ISCU Iron-sulfur cluster assembly enzyme in Sus scrofa

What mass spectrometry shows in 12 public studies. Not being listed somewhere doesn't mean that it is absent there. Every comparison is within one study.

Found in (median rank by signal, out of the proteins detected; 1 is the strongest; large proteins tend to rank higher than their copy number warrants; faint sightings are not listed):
* granulosa cells	#1200 of 3100 (1 study)
* sperm	#910 of 1700 (1 study)
* sperm	#980 of 1800 (1 study)
* left ventricle	#1800 of 5000 (1 study)
* right ventricle	#1900 of 5000 (1 study)
* pancreas	#2100 of 6000 (1 study)
* liver	#2100 of 5600 (1 study)
* right atrium	#2100 of 5200 (1 study)
* left atrium	#2200 of 5200 (1 study)
* cerebral cortex	#2200 of 4600 (1 study)
* heart left ventricle	#2000 of 3500 (1 study)
* anterior pituitary cells	#3200 of 6400 (1 study)
* lung	#2700 of 4600 (1 study)
* caudate nucleus	#3100 of 5100 (1 study)
* pancreatic ductal organoids	#4000 of 8300 (1 study)
* lung	#3800 of 6100 (1 study)